**PER23 – Peroxidase 23, Arabidopsis thaliana [O80912]**

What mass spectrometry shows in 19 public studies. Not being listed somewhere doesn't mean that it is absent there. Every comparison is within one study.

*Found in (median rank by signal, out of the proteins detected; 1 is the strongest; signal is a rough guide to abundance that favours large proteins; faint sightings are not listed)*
- root [no. 320 of 4800 (7 studies, 36 to 1400)]
- shoot [no. 1300 of 5300 (2 studies, 730 to 1800)]
- seedling [no. 1800 of 4700 (9 studies, middle half 1200 to 2500)]
- seedling (Arabidopsis thaliana with Actinacidiphila cocklensis) [no. 1300 of 2400 (1 study)]
- seedling (Arabidopsis thaliana with Actinacidiphila bryophytorum) [no. 1300 of 2400 (1 study)]
- whole plant [no. 2500 of 6500 (3 studies, 1500 to 4200)]

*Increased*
- rosettes of Arabidopsis thaliana Col-0 plants grown in 12 h light/12 h dark | 90 min twilight vs 0 min twilight in wild type | 17-fold (n=4)
- Arabidopsis thaliana Col-0 plants | carbon starvation vs control with carbon | 1.8-fold (n=4)
- Arabidopsis thaliana Col-0 plants | nitrogen starvation vs control with nitrogen | 2.3-fold (n=4)

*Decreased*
- roots of 14-day-old Arabidopsis thaliana seedlings grown on MS Gelzan plates | proUBQ10::sfGFP-MfnG (OMY-producing) vs wild type | 2.2-fold (n=3)
- seedlings of Arabidopsis thaliana Col-0 | 150 mM NaCl for 2 days vs untreated, in Col-0 | 2.3-fold (n=3)
- axenic Arabidopsis thaliana seedlings grown in vitro for 24 days | chs5 mutant vs Col-0 wild type, both mock-inoculated | 1.6-fold (n=3)
- whole Arabidopsis thaliana plants | var1-1 mutant vs wild type, under cold stress at 12 °C | 7.4-fold (n=3)